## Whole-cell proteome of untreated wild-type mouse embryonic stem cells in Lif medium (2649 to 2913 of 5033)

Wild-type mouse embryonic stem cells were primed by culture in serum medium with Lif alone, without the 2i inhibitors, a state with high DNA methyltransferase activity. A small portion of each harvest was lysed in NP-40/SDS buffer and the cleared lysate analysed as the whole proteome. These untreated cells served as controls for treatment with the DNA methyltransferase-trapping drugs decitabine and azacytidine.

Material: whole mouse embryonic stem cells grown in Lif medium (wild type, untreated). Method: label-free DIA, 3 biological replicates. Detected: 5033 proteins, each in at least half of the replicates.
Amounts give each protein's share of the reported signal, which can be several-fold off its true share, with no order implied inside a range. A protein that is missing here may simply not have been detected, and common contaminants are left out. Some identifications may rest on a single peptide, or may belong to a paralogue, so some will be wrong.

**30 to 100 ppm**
2410002F23Rik (RIKEN cDNA 2410002F23 gene) [A0A087WSJ7]
A1cf (APOBEC1 complementation factor) [Q5YD48]
Aacs (Acetoacetyl-CoA synthetase) [Q9D2R0]
Abhd10 (Palmitoyl-protein thioesterase ABHD10, mitochondrial) [Q6PE15]
Acadl (Long-chain specific acyl-CoA dehydrogenase, mitochondrial) [P51174]
Acot1 (Acyl-coenzyme A thioesterase 1) [O55137]
Acsf3 (Malonate--CoA ligase ACSF3, mitochondrial) [Q3URE1]
Acsl1 (Long-chain-fatty-acid--CoA ligase 1) [P41216]
Adat1 (tRNA-specific adenosine deaminase 1) [Q9JHI2]
Ago1 (Protein argonaute-1) [Q8CJG1]
Ahsa2 (Activator of 90 kDa heat shock protein ATPase homolog 2) [Q8N9S3]
Aip (AH receptor-interacting protein) [O08915]
Ak4 (Adenylate kinase 4, mitochondrial) [Q9WUR9]
Akr7a2 (Aflatoxin B1 aldehyde reductase member 2) [Q8CG76]
Anxa4 (Annexin A4) [P97429]
Apip (Methylthioribulose-1-phosphate dehydratase) [Q9WVQ5]
Apmap (Adipocyte plasma membrane-associated protein) [Q9D7N9]
Arhgef2 (Rho guanine nucleotide exchange factor 2) [Q60875]
Arih1 (E3 ubiquitin-protein ligase ARIH1) [Q9Z1K5]
Asph (Aspartyl/asparaginyl beta-hydroxylase) [Q8BSY0]
Atg2b (Autophagy-related protein 2 homolog B) [Q80XK6]
Atp1a3 (Sodium/potassium-transporting ATPase subunit alpha-3) [Q6PIC6]
Atpaf2 (ATP synthase mitochondrial F1 complex assembly factor 2) [Q91YY4]
Babam2 (BRISC and BRCA1-A complex member 2) [Q8K3W0]
Bcap31 (B-cell receptor-associated protein 31) [Q61335]
Bcar1 (Breast cancer anti-estrogen resistance protein 1) [Q61140]
Bcl2l13 (Bcl-2-like protein 13) [P59017]
Bicral (BRD4-interacting chromatin-remodeling complex-associated protein-like) [Q8CHH5]
Blvra (Biliverdin reductase A) [Q9CY64]
Brca1 (Breast cancer type 1 susceptibility protein homolog) [P48754]
Brca2 (Breast cancer type 2 susceptibility protein homolog) [P97929]
Bub1b (Mitotic checkpoint serine/threonine-protein kinase BUB1 beta) [Q9Z1S0]
Cbr4 (3-oxoacyl-[acyl-carrier-protein] reductase) [Q91VT4]
Ccdc22 (Coiled-coil domain-containing protein 22) [Q9JIG7]
Ccdc9 (Coiled-coil domain-containing protein 9) [Q8VC31]
Ccnb1 (G2/mitotic-specific cyclin-B1) [P24860]
Ccs (Copper chaperone for superoxide dismutase) [Q9WU84]
Cdc42bpb (Serine/threonine-protein kinase MRCK beta) [Q7TT50]
Cdca2 (Cell division cycle-associated protein 2) [Q14B71]
Cdk12 (Cyclin-dependent kinase 12) [Q14AX6]
Cdk5rap3 (CDK5 regulatory subunit-associated protein 3) [Q99LM2]
Cdkn2aip (CDKN2A-interacting protein) [Q8BI72]
Cgn (Cingulin) [P59242]
Chd1 (Chromodomain-helicase-DNA-binding protein 1) [P40201]
Cisd2 (CDGSH iron-sulfur domain-containing protein 2) [Q9CQB5]
Cnot2 (CCR4-NOT transcription complex subunit 2) [Q8C5L3]
Cnot8 (CCR4-NOT transcription complex subunit 8) [Q9D8X5]
Coasy (Bifunctional coenzyme A synthase) [Q9DBL7]
Cog5 (Conserved oligomeric Golgi complex subunit 5) [Q8C0L8]
Coq7 (NADPH-dependent 3-demethoxyubiquinone 3-hydroxylase, mitochondrial) [P97478]
Crip1 (Cysteine-rich protein 1) [P63254]
Cwc22 (Pre-mRNA-splicing factor CWC22 homolog) [Q8C5N3]
Ddhd2 (Triacylglycerol hydrolase DDHD2) [Q80Y98]
Derpc (Decreased expression in renal and prostate cancer protein) [P0CG14]
Des (Desmin) [P31001]
Dhcr24 (Delta(24)-sterol reductase) [Q8VCH6]
Dhfr (Dihydrofolate reductase) [P00375]
Dicer1 (Endoribonuclease Dicer) [Q8R418]
Dna2 (DNA replication ATP-dependent helicase/nuclease DNA2) [Q6ZQJ5]
Dnajc10 (DnaJ homolog subfamily C member 10) [Q9DC23]
Dpm1 (Dolichol-phosphate mannosyltransferase subunit 1) [O70152]
Dync1li2 (Cytoplasmic dynein 1 light intermediate chain 2) [Q6PDL0]
Ecd (Protein ecdysoneless homolog) [Q9CS74]
Eea1 (Early endosome antigen 1) [Q8BL66]
Eloc (Elongin-C) [P83940]
Emb (Embigin) [P21995]
Erc1 (ELKS/Rab6-interacting/CAST family member 1) [Q99MI1]
Ergic3 (Endoplasmic reticulum-Golgi intermediate compartment protein 3) [Q9CQE7]
Erich1 (Glutamate rich 1) [E9PY43]
Esco2 (N-acetyltransferase ESCO2) [Q8CIB9]
Exoc7 (Exocyst complex component 7) [O35250]
Exoc8 (Exocyst complex component 8) [Q6PGF7]
Fam98a (Protein FAM98A) [Q3TJZ6]
Fbxo6 (F-box only protein 6) [Q9QZN4]
Fgd1 (FYVE, RhoGEF and PH domain-containing protein 1) [P52734]
Fhip1b (FHF complex subunit HOOK-interacting protein 1B) [Q3U2I3]
Flot2 (Flotillin-2) [Q60634]
Fndc3a (Fibronectin type-III domain-containing protein 3A) [Q8BX90]
Gatd1 (Glutamine amidotransferase-like class 1 domain-containing protein 1) [Q8BFQ8]
Gfer (FAD-linked sulfhydryl oxidase ALR) [P56213]
Git1 (ARF GTPase-activating protein GIT1) [Q68FF6]
Gnl1 (Guanine nucleotide-binding protein-like 1) [P36916]
Gpa33 (Cell surface A33 antigen) [Q9JKA5]
Grk2 (Beta-adrenergic receptor kinase 1) [Q99MK8]
Gtf2a2 (Transcription initiation factor IIA subunit 2) [Q80ZM7]
Gtf3c2 (General transcription factor 3C polypeptide 2) [Q8BL74]
Gtf3c3 (General transcription factor IIIC, polypeptide 3) [Q3TMP1]
Haus6 (HAUS augmin-like complex, subunit 6) [Q6NV99]
Hexb (Beta-hexosaminidase subunit beta) [P20060]
Hmox2 (Heme oxygenase 2) [O70252]
Hnrnpa0 (Heterogeneous nuclear ribonucleoprotein A0) [Q9CX86]
Hsdl2 (Hydroxysteroid dehydrogenase-like protein 2) [Q2TPA8]
Htra2 (Serine protease HTRA2, mitochondrial) [Q9JIY5]
Ifitm3 (Interferon-induced transmembrane protein 3) [Q9CQW9]
Ifrd2 (Interferon-related developmental regulator 2) [Q9D8U0]
Incenp (Inner centromere protein) [Q9WU62]
Inpp5d (Phosphatidylinositol 3,4,5-trisphosphate 5-phosphatase 1) [Q9ES52]
Ints5 (Integrator complex subunit 5) [Q8CHT3]
Ivns1abp (Influenza virus NS1A-binding protein homolog) [Q920Q8]
Kdm2b (Lysine-specific demethylase 2B) [Q6P1G2]
Kif15 (Kinesin-like protein KIF15) [Q6P9L6]
Kif4 (Chromosome-associated kinesin KIF4) [P33174]
Klhl13 (Kelch-like protein 13) [Q80TF4]
L2hgdh (L-2-hydroxyglutarate dehydrogenase, mitochondrial) [Q91YP0]
Leo1 (RNA polymerase-associated protein LEO1) [Q5XJE5]
Lpcat1 (Lysophosphatidylcholine acyltransferase 1) [Q3TFD2]
Lsm11 (U7 snRNA-associated Sm-like protein LSm11) [Q8BUV6]
Maco1 (Macoilin) [Q7TQE6]
Map1b (Microtubule-associated protein 1B) [P14873]
Map4k4 (Mitogen-activated protein kinase kinase kinase kinase 4) [P97820]
Med1 (Mediator of RNA polymerase II transcription subunit 1) [Q925J9]
Mepce (7SK snRNA methylphosphate capping enzyme) [Q8K3A9]
Mesd (LRP chaperone MESD) [Q9ERE7]
Metap2 (Methionine aminopeptidase 2) [O08663]
Mnat1 (CDK-activating kinase assembly factor MAT1) [P51949]
Mphosph8 (M-phase phosphoprotein 8) [Q3TYA6]
Mrpl49 (Large ribosomal subunit protein mL49) [Q9CQ40]
Mrps26 (Small ribosomal subunit protein mS26) [Q80ZS3]
Msh3 (DNA mismatch repair protein Msh3) [P13705]
Msrb2 (Methionine-R-sulfoxide reductase B2, mitochondrial) [Q78J03]
Mtfr2 (Mitochondrial fission regulator 2) [Q8VED8]
Mtmr3 (Phosphatidylinositol-3,5-bisphosphate 3-phosphatase MTMR3) [Q8K296]
Naa10 (N-alpha-acetyltransferase 10) [Q9QY36]
Naa12 (N-terminal amino-acid N(alpha)-acetyltransferase NatA) [Q9CQX6]
Ndufc2 (NADH dehydrogenase [ubiquinone] 1 subunit C2) [Q9CQ54]
Ndufv2 (NADH dehydrogenase [ubiquinone] flavoprotein 2, mitochondrial) [Q9D6J6]
Nelfb (Negative elongation factor B) [A0A5H1ZRL3]
Nfs1 (Cysteine desulfurase) [Q9Z1J3]
Nfya (Nuclear transcription factor Y subunit alpha) [P23708]
Nifk (MKI67 FHA domain-interacting nucleolar phosphoprotein) [Q91VE6]
Nme3 (Nucleoside diphosphate kinase 3) [Q9WV85]
Nmnat1 (Nicotinamide/nicotinic acid mononucleotide adenylyltransferase 1) [Q9EPA7]
Nr0b1 (Nuclear receptor subfamily 0 group B member 1) [Q61066]
Nsmce2 (E3 SUMO-protein ligase NSE2) [Q91VT1]
Nt5c (5'(3')-deoxyribonucleotidase, cytosolic type) [Q9JM14]
Nudt4 (Diphosphoinositol polyphosphate phosphohydrolase 2) [Q8R2U6]
Orc5 (Origin recognition complex subunit 5) [Q9WUV0]
Osbpl1a (Oxysterol-binding protein-related protein 1) [Q91XL9]
Osbpl9 (Oxysterol-binding protein-related protein 9) [A2A8Z1]
Oxct1 (Succinyl-CoA:3-ketoacid coenzyme A transferase 1, mitochondrial) [Q9D0K2]
P4ha2 (Prolyl 4-hydroxylase subunit alpha-2) [Q60716]
Papolg (Poly(A) polymerase gamma) [Q6PCL9]
Papss2 (Bifunctional 3'-phosphoadenosine 5'-phosphosulfate synthase 2) [O88428]
Parg (Poly(ADP-ribose) glycohydrolase) [O88622]
Paxip1 (PAX-interacting protein 1) [Q6NZQ4]
Pcid2 (PCI domain-containing protein 2) [Q8BFV2]
Pgm2 (Phosphopentomutase) [Q7TSV4]
Pkn1 (Serine/threonine-protein kinase N1) [P70268]
Plod1 (Procollagen-lysine,2-oxoglutarate 5-dioxygenase 1) [Q9R0E2]
Pmf1 (Polyamine-modulated factor 1) [Q9CPV5]
Pnkp (Bifunctional polynucleotide phosphatase/kinase) [Q9JLV6]
Polr2c (DNA-directed RNA polymerase II subunit RPB3) [P97760]
Pphln1 (Periphilin-1) [Q8K2H1]
Ppp6r3 (Serine/threonine-protein phosphatase 6 regulatory subunit 3) [Q922D4]
Prc1 (Protein regulator of cytokinesis 1) [Q99K43]
Psme2 (Proteasome activator complex subunit 2) [P97372]
Ptbp3 (Polypyrimidine tract-binding protein 3) [Q8BHD7]
Qtrt1 (Queuine tRNA-ribosyltransferase catalytic subunit 1) [Q9JMA2]
Rabggta (Geranylgeranyl transferase type-2 subunit alpha) [Q9JHK4]
Rala (Ras-related protein Ral-A) [P63321]
Rarg (Retinoic acid receptor gamma) [P18911]
Rbbp6 (E3 ubiquitin-protein ligase RBBP6) [P97868]
Rbfa (Putative ribosome-binding factor A, mitochondrial) [Q6P3B9]
Rbm15 (RNA-binding protein 15) [Q0VBL3]
Rbm5 (RNA-binding protein 5) [Q91YE7]
Reps1 (RalBP1-associated Eps domain-containing protein 1) [O54916]
Rnaseh2b (Ribonuclease H2 subunit B) [Q80ZV0]
Rnf213 (E3 ubiquitin-protein ligase RNF213) [E9Q555]
Rpp38 (Ribonuclease P protein subunit p38) [Q80UU2]
Rprd1b (Regulation of nuclear pre-mRNA domain-containing protein 1B) [Q9CSU0]
Rps6kb1 (Ribosomal protein S6 kinase beta-1) [Q8BSK8]
Rrp8 (Ribosomal RNA-processing protein 8) [Q9DB85]
Scaf1 (Splicing factor, arginine/serine-rich 19) [Q5U4C3]
Scaf8 (SR-related and CTD-associated factor 8) [Q6DID3]
Sccpdh (Saccharopine dehydrogenase-like oxidoreductase) [Q8R127]
Scfd1 (Sec1 family domain-containing protein 1) [Q8BRF7]
Selenbp1/Selenbp2 (Methanethiol oxidase) [P17563]
Sephs1 (Selenide, water dikinase 1) [Q8BH69]
Septin1 (Septin-1) [P42209]
Serpinh1 (Serpin H1) [P19324]
Shc1 (SHC-transforming protein 1) [P98083]
Skic3 (Superkiller complex protein 3) [F8VPK0]
Slc25a53 (Solute carrier family 25, member 53) [A2AF28]
Smg1 (Serine/threonine-protein kinase SMG1) [Q8BKX6]
Spryd7 (SPRY domain-containing protein 7) [Q3TFQ1]
Srbd1 (S1 RNA-binding domain-containing protein 1) [Q497V5]
Sri (Sorcin) [Q6P069]
Stag2 (Cohesin subunit SA-2) [O35638]
Taf13 (Transcription initiation factor TFIID subunit 13) [P61216]
Taf5 (Transcription initiation factor TFIID subunit 5) [Q8C092]
Tbc1d10a (TBC1 domain family member 10A) [P58802]
Tbl2 (Transducin beta-like protein 2) [Q9R099]
Tex30 (Testis-expressed protein 30) [Q3TUU5]
Tmem126a (Transmembrane protein 126A) [Q9D8Y1]
Tmx3 (Protein disulfide-isomerase TMX3) [Q8BXZ1]
Tnc (Tenascin) [Q80YX1]
Trim32 (E3 ubiquitin-protein ligase TRIM32) [Q8CH72]
Trmt1l (tRNA (guanine(27)-N(2))-dimethyltransferase) [A2RSY6]
Tsnax (Translin-associated protein X) [Q9QZE7]
Tssc4 (U5 small nuclear ribonucleoprotein TSSC4) [Q9JHE7]
Tubb3 (Tubulin beta-3 chain) [Q9ERD7]
Tubgcp4 (Gamma-tubulin complex component 4) [Q9D4F8]
Txnl4b (Thioredoxin-like protein 4B) [Q8BUH1]
Usp8 (Ubiquitin carboxyl-terminal hydrolase 8) [Q80U87]
Vps51 (Vacuolar protein sorting-associated protein 51 homolog) [Q3UVL4]
Vti1b (Vesicle transport through interaction with t-SNAREs homolog 1B) [O88384]
Washc4 (WASH complex subunit 4) [Q3UMB9]
Wdr4 (tRNA (guanine-N(7)-)-methyltransferase non-catalytic subunit WDR4) [Q9EP82]
Wwc2 (Protein WWC2) [Q6NXJ0]
Zc3hav1 (Zinc finger CCCH-type antiviral protein 1) [Q3UPF5]
Zfyve1 (Zinc finger FYVE domain-containing protein 1) [Q810J8]
Zmiz2 (Zinc finger MIZ domain-containing protein 2) [Q8CIE2]
Znf451 (E3 SUMO-protein ligase ZNF451) [Q8C0P7]
Znf512 (Zinc finger protein 512) [Q69Z99]
Zwilch (Protein zwilch homolog) [Q8R060]

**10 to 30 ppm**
4930522L14Rik (RIKEN cDNA 4930522L14 gene) [E9QAG4]
Adi1 (Acireductone dioxygenase) [Q99JT9]
Agpat2 (1-acyl-sn-glycerol-3-phosphate acyltransferase beta) [Q8K3K7]
Aven (Cell death regulator Aven) [Q9D9K3]
Brd8 (Bromodomain-containing protein 8) [Q8R3B7]
Chmp2b (Charged multivesicular body protein 2b) [Q8BJF9]
Clic4 (Chloride intracellular channel protein 4) [Q9QYB1]
Coro1b (Coronin-1B) [Q9WUM3]
Dnajb12 (DnaJ homolog subfamily B member 12) [Q9QYI4]
Eef1akmt1 (EEF1A lysine methyltransferase 1) [Q9CY45]
Emc3 (ER membrane protein complex subunit 3) [Q99KI3]
Epha4 (Ephrin type-A receptor 4) [Q03137]
Exosc1 (Exosome complex component CSL4) [Q9DAA6]
Fads1 (Acyl-CoA (8-3)-desaturase) [Q920L1]
Mettl3 (N(6)-adenosine-methyltransferase catalytic subunit METTL3) [Q8C3P7]
Mrpl32 (Large ribosomal subunit protein bL32m) [Q9DCI9]
Mrpl50 (Large ribosomal subunit protein mL50) [Q8VDT9]
Nckap1 (Nck-associated protein 1) [P28660]
Nnt (NAD(P) transhydrogenase, mitochondrial) [Q61941]
Ociad1 (OCIA domain-containing protein 1) [Q9CRD0]
P18528 (Ig heavy chain V region 6.96)
Pam16 (Mitochondrial import inner membrane translocase subunit TIM16) [Q9CQV1]
Pcyt2 (Ethanolamine-phosphate cytidylyltransferase) [Q922E4]
Peg3 (Paternally-expressed gene 3 protein) [Q3URU2]
Pi4ka (Phosphatidylinositol 4-kinase alpha) [E9Q3L2]
Pole2 (DNA polymerase epsilon subunit 2) [O54956]
Polr3f (DNA-directed RNA polymerase III subunit RPC6) [Q921X6]
Ppil4 (Peptidyl-prolyl cis-trans isomerase-like 4) [Q9CXG3]
Psip1 (PC4 and SFRS1-interacting protein) [Q99JF8]
Purb (Transcriptional regulator protein Pur-beta) [O35295]
Rab11fip1 (Rab11 family-interacting protein 1) [Q9D620]
Rock2 (Rho-associated protein kinase 2) [P70336]
Rraga (Ras-related GTP-binding protein A) [Q80X95]
Scpep1 (Retinoid-inducible serine carboxypeptidase) [Q920A5]
Slc25a16 (Solute carrier family 25 member 16) [Q8C0K5]
Slc30a1 (Proton-coupled zinc antiporter SLC30A1) [Q60738]
Tcea3 (Transcription elongation factor A protein 3) [P23881]
Ttc4 (Tetratricopeptide repeat protein 4) [Q8R3H9]
Uba1y (Ubiquitin-like modifier-activating enzyme 1 Y) [P31254]
Ube2d1 (Ubiquitin-conjugating enzyme E2 D1) [P61080]
Ube2v1 (Ubiquitin-conjugating enzyme E2 variant 1) [Q9CZY3]
Ube3c (Ubiquitin-protein ligase E3C) [Q80U95]
Uqcc1 (Ubiquinol-cytochrome c reductase complex assembly factor 1) [Q9CWU6]
Uxt (Protein UXT) [Q9WTZ0]
Virma (Protein virilizer homolog) [A2AIV2]
Wdr37 (WD repeat-containing protein 37) [Q8CBE3]
Zbtb44 (Zinc finger and BTB domain-containing protein 44) [Q8R0A2]
Zfr (Zinc finger RNA-binding protein) [O88532]
Znf281 (Zinc finger protein 281) [Q99LI5]
Znf532 (Zinc finger protein 532) [Q6NXK2]